Title: 5575828 (26S protease regulatory subunit) in Aedes aegypti

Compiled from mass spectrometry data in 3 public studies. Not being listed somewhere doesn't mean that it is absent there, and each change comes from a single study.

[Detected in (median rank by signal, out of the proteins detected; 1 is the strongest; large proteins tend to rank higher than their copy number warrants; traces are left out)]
- embryo (Aedes aegypti with Wolbachia pipientis)  no. 220 of 1000 (1 study)
- Aag-2 cells (Aedes aegypti with Chikungunya virus)  no. 260 of 1300 (1 study)
- Aag-2 cells  no. 290 of 1400 (1 study)
- adult female  no. 290 of 450 (1 study)
- testis (Aedes aegypti with Wolbachia pipientis)  no. 730 of 2400 (1 study)
- larva  no. 480 of 860 (1 study)

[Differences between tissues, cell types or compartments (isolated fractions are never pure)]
- Aedes aegypti; early embryo vs testis: 2.2x higher (n=3)